## PYROXD2 (Pyridine nucleotide-disulphide oxidoreductase domain 2), Oryctolagus cuniculus

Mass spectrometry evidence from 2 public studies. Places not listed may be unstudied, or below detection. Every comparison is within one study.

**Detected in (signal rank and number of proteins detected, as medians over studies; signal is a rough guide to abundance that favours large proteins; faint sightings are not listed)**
- liver (Oryctolagus cuniculus with Rabbit haemorrhagic disease virus)	no. 740 of 1200 (1 study)
- liver	no. 780 of 1100 (1 study)
- heart left ventricle	no. 2600 of 4300 (1 study)